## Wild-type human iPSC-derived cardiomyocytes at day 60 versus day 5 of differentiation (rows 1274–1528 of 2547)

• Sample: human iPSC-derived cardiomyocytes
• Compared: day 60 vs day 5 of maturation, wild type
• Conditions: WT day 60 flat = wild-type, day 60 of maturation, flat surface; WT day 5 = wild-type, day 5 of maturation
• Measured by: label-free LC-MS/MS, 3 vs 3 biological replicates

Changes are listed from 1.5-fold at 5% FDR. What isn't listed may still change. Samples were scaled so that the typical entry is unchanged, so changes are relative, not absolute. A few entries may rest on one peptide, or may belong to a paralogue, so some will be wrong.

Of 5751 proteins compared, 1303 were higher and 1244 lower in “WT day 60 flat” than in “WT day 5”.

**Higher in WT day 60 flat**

| gene | accession | fold | q |
| --- | --- | --- | --- |
| SNX24 | Q9Y343 | 6.7-fold | 0.005 |
| ARSB | P15848 | 6.6-fold | 0.001 |
| MYCBP2 | A0A499FJI4 | 6.6-fold | 0.007 |
| ACSF3 | A0A3B3ISK9 | 6.6-fold | 0.007 |
| STARD10 | F5H8G1 | 6.6-fold | 0.002 |
| ADD2 | P35612 | 6.6-fold | 0.007 |
| TNFAIP8 | O95379 | 6.6-fold | 0.005 |
| STOM | P27105 | 6.6-fold | 0.004 |
| TRIM9 | Q9C026 | 6.6-fold | 0.01 |
| OGDH | E9PCR7 | 6.5-fold | 0.0002 |
| ALDOC | P09972 | 6.5-fold | 0.002 |
| NDUFA9 | Q16795 | 6.5-fold | 0.0008 |
| BLVRB | P30043 | 6.5-fold | 0.0002 |
| ATP5PD | O75947 | 6.5-fold | 0.0002 |
| NAV1 | A0A0A0MRJ3 | 6.5-fold | 0.03 |
| RAB6A | P20340 | 6.5-fold | 0.001 |
| PANK4 | E9PHT6 | 6.5-fold | 0.002 |
| BMP5 | P22003 | 6.5-fold | 0.02 |
| ABI2 | Q9NYB9 | 6.4-fold | 0.03 |
| ABCB7 | A0A087WW65 | 6.4-fold | 0.002 |
| NDUFAF5 | B3KR61 | 6.4-fold | 0.004 |
| FREM2 | Q5SZK8 | 6.4-fold | 0.05 |
| MPPED2 | Q15777 | 6.3-fold | 0.01 |
| ITGA3 | P26006 | 6.3-fold | 0.001 |
| TCEA3 | S4R3M9 | 6.3-fold | 0.008 |
| PRKACA | P17612 | 6.3-fold | 0.002 |
| MDH2 | P40926 | 6.3-fold | 0.0002 |
| NFIA | B1AKN6 | 6.3-fold | 0.008 |
| ECI2 | A0A0C4DGA2 | 6.3-fold | 0.006 |
| TPPP | O94811 | 6.3-fold | 0.02 |
| FBLIM1 | Q8WUP2 | 6.2-fold | 0.002 |
| COA1 | Q9GZY4 | 6.2-fold | 0.02 |
| SUCLA2 | A0A2R8Y6Y7 | 6.2-fold | 0.002 |
| SLC25A5 | P05141 | 6.2-fold | 0.001 |
| RTN4IP1 | Q8WWV3 | 6.2-fold | 0.002 |
| NAA30 | Q147X3 | 6.2-fold | 0.003 |
| SLC1A5 | M0QXM4 | 6.2-fold | 0.0001 |
| ATP5F1C | P36542 | 6.2-fold | 0.0008 |
| AEBP1 | Q8IUX7 | 6.2-fold | 0.02 |
| COLGALT2 | Q8IYK4 | 6.1-fold | 0.02 |
| MCCC1 | Q96RQ3 | 6.1-fold | 0.0004 |
| RAB24 | Q969Q5 | 6.1-fold | 0.009 |
| DUSP28 | H7C234 | 6.1-fold | 0.01 |
| SH3PXD2A | Q5TCZ1 | 6.1-fold | 0.01 |
| ARSD | P51689 | 6.1-fold | 0.009 |
| SH2D3A | M0QZQ6 | 6.1-fold | 0.02 |
| LCLAT1 | Q6UWP7 | 6-fold | 0.01 |
| PDE4D | A0A087WSZ7 | 6-fold | 0.004 |
| OSGEPL1 | Q9H4B0 | 6-fold | 0.01 |
| AFG3L2 | Q9Y4W6 | 6-fold | 0.0002 |
| CDC42EP3 | Q9UKI2 | 6-fold | 0.01 |
| SYNJ1 | O43426 | 6-fold | 0.04 |
| PSMD9 | F5H5V4 | 6-fold | 0.009 |
| NDUFA13 | Q9P0J0 | 5.9-fold | 0.002 |
| FAT1 | Q14517 | 5.9-fold | 0.005 |
| PLCD3 | Q8N3E9 | 5.9-fold | 0.005 |
| MFN2 | O95140 | 5.9-fold | 0.002 |
| TSC22D2 | O75157 | 5.9-fold | 0.002 |
| NDUFAB1 | H3BNK3 | 5.9-fold | 0.0009 |
| ACADM | Q5T4U5 | 5.9-fold | 0.0002 |
| AIFM1 | O95831 | 5.9-fold | 0.0004 |
| NDUFB4 | O95168 | 5.9-fold | 0.002 |
| KLHL41 | O60662 | 5.9-fold | 0.03 |
| SLC8A1 | P32418 | 5.9-fold | 0.005 |
| NDUFB6 | A0A087WZX2 | 5.8-fold | 0.001 |
| DYSF | O75923 | 5.8-fold | 0.001 |
| NDUFS8 | O00217 | 5.8-fold | 0.0003 |
| NGLY1 | Q96IV0 | 5.8-fold | 0.01 |
| PACS1 | Q6VY07 | 5.8-fold | 0.003 |
| GALT | P07902 | 5.8-fold | 0.02 |
| SELENOW | P63302 | 5.7-fold | 0.03 |
| AIG1 | Q5T2H0 | 5.7-fold | 0.006 |
| MMAB | Q96EY8 | 5.7-fold | 0.009 |
| HOMER1 | Q86YM7 | 5.7-fold | 0.008 |
| STK38L | Q9Y2H1 | 5.7-fold | 0.05 |
| RMDN2 | Q96LZ7 | 5.7-fold | 0.003 |
| NDUFA8 | P51970 | 5.7-fold | 0.0005 |
| PDE3A | Q14432 | 5.7-fold | 0.0009 |
| COX5A | H3BNX8 | 5.6-fold | 0.001 |
| SCO1 | O75880 | 5.6-fold | 0.01 |
| MEMO1 | Q9Y316 | 5.6-fold | 0.001 |
| ATP5PO | P48047 | 5.6-fold | 0.0002 |
| HAGH | H3BPQ4 | 5.6-fold | 0.009 |
| CAB39L | Q9H9S4 | 5.6-fold | 0.04 |
| PNKD | Q8N490 | 5.6-fold | 0.003 |
| JAK2 | O60674 | 5.6-fold | 0.02 |
| SYNJ2BP | P57105 | 5.6-fold | 0.02 |
| PDHX | O00330 | 5.6-fold | 0.0006 |
| PHPT1 | Q9NRX4 | 5.5-fold | 0.003 |
| PCBD2 | Q9H0N5 | 5.5-fold | 0.002 |
| CPT2 | P23786 | 5.5-fold | 0.002 |
| RAP1A | P62834 | 5.5-fold | 0.006 |
| DLD | E9PEX6 | 5.5-fold | 0.0004 |
| SUGCT | Q9HAC7 | 5.5-fold | 0.006 |
| MRPL11 | H0YCD5 | 5.5-fold | 0.03 |
| ABCB10 | Q9NRK6 | 5.5-fold | 0.02 |
| UEVLD | Q8IX04 | 5.5-fold | 0.008 |
| NDUFB10 | H3BV16 | 5.5-fold | 0.0008 |
| MAN2C1 | Q9NTJ4 | 5.5-fold | 0.004 |
| WFS1 | H0Y9G5 | 5.4-fold | 0.04 |
| AUH | Q13825 | 5.4-fold | 0.005 |
| PYGL | E9PK47 | 5.4-fold | 0.02 |
| PPP1R13B | A0A3B3ISJ2 | 5.4-fold | 0.03 |
| EMILIN2 | Q9BXX0 | 5.4-fold | 0.005 |
| ANO6 | A0A7P0TBC5 | 5.4-fold | 0.03 |
| COX4I1 | P13073 | 5.4-fold | 0.0002 |
| ALG11 | A0A7P0T8Y4 | 5.4-fold | 0.03 |
| SOWAHC | Q53LP3 | 5.4-fold | 0.02 |
| KIF13A | A0A1B0GUA8 | 5.3-fold | 0.01 |
| PURA | Q00577 | 5.3-fold | 0.02 |
| PRKAR2A | P13861 | 5.3-fold | 0.002 |
| TANGO2 | A0A0A0MSI5 | 5.3-fold | 0.04 |
| MASTL | Q96GX5 | 5.3-fold | 0.005 |
| CCDC8 | Q9H0W5 | 5.3-fold | 0.01 |
| CDH2 | P19022 | 5.2-fold | 0.006 |
| MACROD1 | Q9BQ69 | 5.2-fold | 0.002 |
| UQCRC2 | H3BRG4 | 5.2-fold | 0.003 |
| DLAT | A0A7P0TBE2 | 5.2-fold | 0.0003 |
| VDAC3 | Q9Y277 | 5.2-fold | 0.0004 |
| PRKAG1 | P54619 | 5.2-fold | 0.0004 |
| SLC27A1 | Q6PCB7 | 5.2-fold | 0.002 |
| ASPG | Q86U10 | 5.2-fold | 0.03 |
| TAPT1 | Q6NXT6 | 5.2-fold | 0.03 |
| BAG3 | O95817 | 5.2-fold | 0.005 |
| ECI1 | P42126 | 5.2-fold | 0.0007 |
| RTL8C | A6ZKI3 | 5.1-fold | 0.004 |
| IARS2 | Q9NSE4 | 5.1-fold | 0.0004 |
| ATP2B4 | P23634 | 5.1-fold | 0.0005 |

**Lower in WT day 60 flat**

| gene | accession | fold | q |
| --- | --- | --- | --- |
| ATP2B1 | P20020 | 4-fold | 0.03 |
| RPF2 | Q5VXN0 | 4-fold | 0.008 |
| EXOSC8 | Q96B26 | 4-fold | 0.05 |
| HDAC1 | Q13547 | 4-fold | 0.0006 |
| SCAF4 | O95104 | 4-fold | 0.006 |
| GTPBP4 | Q9BZE4 | 4-fold | 0.002 |
| MGAT1 | P26572 | 4-fold | 0.02 |
| RFC4 | P35249 | 4-fold | 0.001 |
| PIAS4 | Q8N2W9 | 4-fold | 0.01 |
| PSME3IP1 | H3BTP8 | 4-fold | 0.02 |
| ADPGK | Q9BRR6 | 4-fold | 0.03 |
| DICER1 | A0A7I2YBM0 | 4-fold | 0.02 |
| RBM4 | Q9BWF3 | 4-fold | 0.003 |
| PROSER1 | Q86XN7 | 3.9-fold | 0.03 |
| FEN1 | P39748 | 3.9-fold | 0.0007 |
| DDX18 | Q9NVP1 | 3.9-fold | 0.002 |
| SETDB1 | Q15047 | 3.9-fold | 0.02 |
| CSTF2T | Q9H0L4 | 3.9-fold | 0.03 |
| TTC5 | Q8N0Z6 | 3.9-fold | 0.01 |
| LGALSL | Q3ZCW2 | 3.9-fold | 0.02 |
| PPP4R3B | Q5MIZ7 | 3.9-fold | 0.04 |
| ADNP | Q9H2P0 | 3.9-fold | 0.01 |
| WBP11 | Q9Y2W2 | 3.9-fold | 0.004 |
| ABRACL | Q9P1F3 | 3.9-fold | 0.004 |
| HACD3 | Q9P035 | 3.9-fold | 0.003 |
| NPM1 | A0A7I2V5S2 | 3.9-fold | 0.0003 |
| DHX37 | Q8IY37 | 3.9-fold | 0.05 |
| PYCR1 | P32322 | 3.9-fold | 0.05 |
| RBM6 | P78332 | 3.9-fold | 0.01 |
| H2AC21 | Q8IUE6 | 3.9-fold | 0.0008 |
| ARFIP2 | P53365 | 3.9-fold | 0.009 |
| ZCCHC8 | Q6NZY4 | 3.9-fold | 0.003 |
| CROCC | Q5TZA2 | 3.8-fold | 0.01 |
| BRIX1 | Q8TDN6 | 3.8-fold | 0.01 |
| GTF3C1 | Q12789 | 3.8-fold | 0.003 |
| GALNT1 | Q10472 | 3.8-fold | 0.006 |
| POLR1D | P0DPB6 | 3.8-fold | 0.003 |
| ASB6 | Q9NWX5 | 3.8-fold | 0.03 |
| ARHGEF1 | Q92888 | 3.8-fold | 0.03 |
| FDFT1 | E9PNM1 | 3.8-fold | 0.002 |
| SUZ12 | Q15022 | 3.8-fold | 0.006 |
| CASP6 | P55212 | 3.8-fold | 0.01 |
| DDX54 | Q8TDD1 | 3.8-fold | 0.01 |
| CRB2 | Q5IJ48 | 3.8-fold | 0.03 |
| SAFB | Q15424 | 3.8-fold | 0.002 |
| ZNF629 | Q9UEG4 | 3.8-fold | 0.03 |
| ACSL4 | O60488 | 3.7-fold | 0.02 |
| RCC1 | P18754 | 3.7-fold | 0.002 |
| YTHDC2 | Q9H6S0 | 3.7-fold | 0.01 |
| FKBP4 | Q02790 | 3.7-fold | 0.002 |
| MCMBP | Q9BTE3 | 3.7-fold | 0.01 |
| CPSF4 | C9K0K2 | 3.7-fold | 0.04 |
| MTREX | P42285 | 3.7-fold | 0.001 |
| ORC3 | Q9UBD5 | 3.7-fold | 0.005 |
| TRIP10 | Q15642 | 3.7-fold | 0.003 |
| C1GALT1 | Q9NS00 | 3.7-fold | 0.02 |
| MCM2 | P49736 | 3.7-fold | 0.001 |
| CSTF3 | Q12996 | 3.7-fold | 0.005 |
| LSM1 | O15116 | 3.7-fold | 0.002 |
| ING2 | C9J4X5 | 3.7-fold | 0.04 |
| TAGLN2 | X6RJP6 | 3.7-fold | 0.01 |
| PCTP | I3L2M9 | 3.7-fold | 0.02 |
| WNK3 | Q9BYP7 | 3.7-fold | 0.0009 |
| BRD4 | O60885 | 3.7-fold | 0.02 |
| ARHGEF18 | A0A087WZG4 | 3.7-fold | 0.03 |
| DBN1 | Q16643 | 3.7-fold | 0.005 |
| NOP2 | P46087 | 3.6-fold | 0.02 |
| GNG5 | P63218 | 3.6-fold | 0.006 |
| PPT1 | A0A286YFF7 | 3.6-fold | 0.0006 |
| RSL1D1 | O76021 | 3.6-fold | 0.001 |
| WDR12 | Q9GZL7 | 3.6-fold | 0.05 |
| EXOSC6 | Q5RKV6 | 3.6-fold | 0.03 |
| HCFC1 | P51610 | 3.6-fold | 0.009 |
| SELENOI | Q9C0D9 | 3.6-fold | 0.02 |
| CHERP | Q8IWX8 | 3.6-fold | 0.02 |
| IPO11 | Q9UI26 | 3.6-fold | 0.003 |
| TBL3 | Q12788 | 3.6-fold | 0.01 |
| SAP18 | O00422 | 3.5-fold | 0.04 |
| SWAP70 | Q9UH65 | 3.5-fold | 0.01 |
| ANKHD1 | Q8IWZ3 | 3.5-fold | 0.03 |
| HSP90AB4P | Q58FF6 | 3.5-fold | 0.004 |
| SON | P18583 | 3.5-fold | 0.02 |
| KIF2A | A0A6Q8PG37 | 3.5-fold | 0.04 |
| BMPER | A0A3B3ITY4 | 3.5-fold | 0.02 |
| EXOSC4 | Q9NPD3 | 3.5-fold | 0.02 |
| GTF2F2 | P13984 | 3.5-fold | 0.01 |
| GNB1L | Q9BYB4 | 3.5-fold | 0.03 |
| RPAP3 | Q9H6T3 | 3.5-fold | 0.02 |
| VRK2 | Q86Y07 | 3.5-fold | 0.04 |
| KDM6A | O15550 | 3.5-fold | 0.02 |
| FABP5 | Q01469 | 3.5-fold | 0.004 |
| CHD2 | O14647 | 3.5-fold | 0.03 |
| AHCYL1 | O43865 | 3.5-fold | 0.03 |
| MBD3 | K7EIE8 | 3.5-fold | 0.007 |
| NUP88 | Q99567 | 3.5-fold | 0.01 |
| PLCD1 | P51178 | 3.4-fold | 0.003 |
| GOSR2 | I3L4Z6 | 3.4-fold | 0.04 |
| PNO1 | Q9NRX1 | 3.4-fold | 0.01 |
| CERS2 | Q5SZE1 | 3.4-fold | 0.01 |
| IWS1 | Q96ST2 | 3.4-fold | 0.005 |
| RSRC1 | H7C5Q0 | 3.4-fold | 0.01 |
| SUPT6H | Q7KZ85 | 3.4-fold | 0.003 |
| HAUS2 | Q9NVX0 | 3.4-fold | 0.02 |
| MORF4L1 | H0YMJ0 | 3.4-fold | 0.01 |
| SEC61A1 | B4DR61 | 3.4-fold | 0.04 |
| DHX40 | F5H625 | 3.4-fold | 0.02 |
| MCM7 | P33993 | 3.4-fold | 0.0009 |
| GREB1 | C9JIG0 | 3.4-fold | 0.04 |
| PTMS | F5GXR3 | 3.4-fold | 0.008 |
| DNM1 | A0A0D9SFB1 | 3.4-fold | 0.04 |
| TOMM34 | Q15785 | 3.4-fold | 0.005 |
| CORO2A | Q92828 | 3.4-fold | 0.02 |
| SLC30A7 | Q8NEW0 | 3.4-fold | 0.02 |
| FNDC3A | Q9Y2H6 | 3.4-fold | 0.03 |
| EIF4A1 | P60842 | 3.4-fold | 0.0006 |
| ZCCHC3 | Q9NUD5 | 3.3-fold | 0.04 |
| BCR | P11274 | 3.3-fold | 0.04 |
| CAPN5 | O15484 | 3.3-fold | 0.03 |
| CRYBG3 | Q68DQ2 | 3.3-fold | 0.03 |
| BRPF3 | Q9ULD4 | 3.3-fold | 0.009 |
| POLB | P06746 | 3.3-fold | 0.007 |
| MED14 | O60244 | 3.3-fold | 0.02 |
| CNOT9 | Q92600 | 3.3-fold | 0.009 |
| UNC119B | A6NIH7 | 3.3-fold | 0.02 |
| CCDC124 | Q96CT7 | 3.3-fold | 0.008 |
| NUP85 | Q9BW27 | 3.3-fold | 0.02 |
| MED19 | A0JLT2 | 3.3-fold | 0.007 |